Title: Metabolites in cultured skin fibroblasts from healthy people, negative-ion LC-MS

Skin fibroblasts from healthy donors were grown in DMEM with 15% fetal bovine serum and profiled by untargeted reversed-phase liquid chromatography–mass spectrometry in negative-ion mode. They served as controls in a study of X-linked adrenoleukodystrophy, a peroxisomal disorder caused by ABCD1 mutations that impair breakdown of very-long-chain fatty acids. The cells received fresh medium three hours before harvest.

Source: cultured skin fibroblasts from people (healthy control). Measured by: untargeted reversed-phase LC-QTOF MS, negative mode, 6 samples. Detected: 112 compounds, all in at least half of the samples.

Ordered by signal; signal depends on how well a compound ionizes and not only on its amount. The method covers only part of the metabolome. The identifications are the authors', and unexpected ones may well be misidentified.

Citric acid; Isocitric acid; Glutathione; Glutathione disulfide; Pantothenic acid; UDP-N-acetylgalactosamine; Malic acid; Phenylalanine; Tyrosine; Inosine; cis-Aconitic acid; Isoleucine; Leucine; Ophthalmic acid.
NAD+; Dehydroascorbic acid; 3-Hydroxy-3-methylglutaric acid; UDP-N-acetylglucosamine; 5'-Methylthioadenosine; Tryptophan; Methylmalonic acid; Succinic acid; Uridine; Glutamine; Taurine; Histidine; UDP-galactose; Phosphocreatine.
N-Acetylglutamic acid; GDP-fucose or ADP-glucose; Xanthosine; Methionine; FAD; PC 16:0_18:0; 4-Methyl-2-oxovaleric acid; UDP-glucose; GDP-mannose; 3-Methyl-2-oxovaleric acid; Uric acid; Arachidonic acid; Deoxycytidine; Fumaric acid.
Aspartic acid; Guanosine; FA 22:6; gamma-Linolenic acid; alpha-Linolenic acid; AMP; S-Adenosylhomocysteine; 4-Pyridoxic acid; LPE 18:0; dGMP; Xanthine; Glucose 6-phosphate; 2-Methylglutaric acid; 3-Methylglutaric acid or Adipic acid or Monomethyl glutaric acid.
LPC 16:0; Phosphocholine; UMP; Pyridoxal 5'-phosphate; Azelaic acid; Pyruvic acid; N-Acetylalanine; Stearic acid; Fructose; Folic acid; N-Acetylmethionine; Palmitic acid; Galactose 1-phosphate or Glucose 1-phosphate or Mannose 6-phosphate; Allothreonine.
Homoserine; O-Phosphoserine; ADP-ribose; Lysine; Hippuric acid; Glycerol 2-phosphate; SM 18:1;O2/24:0; Phosphoethanolamine; Vaccenic acid or Elaidic acid or Oleic acid; 5-Aminopentanoic acid; Valine; 3-Phosphoglyceric acid; Suberic acid; Hydroxyphenyllactic acid.
Phenyl acetate; GMP; Serine; Kynurenine; N-Acetylneuraminic acid; 1-Methyluric acid; Sebacic acid; 5-Hydroxytryptophan; Lumichrome; Cytidine; Linoleic acid; Myristic acid; D-Ornithine; Pimelic acid.
3-Methyladipic acid; Ornithine; Palmitoleic acid; Tricarballylic acid; Lignoceric acid; Heptadecanoic acid; Riboflavin; Behenic acid; Nervonic acid; Urocanic acid; LPC 20:0; N-Acetylleucine; FA 23:0; Myristoleic acid.

Citric and isocitric acid, glutathione and pantothenic acid lead the list, along with UDP-sugars used for glycosylation. Isomers such as leucine and isoleucine are not distinguished by this method either.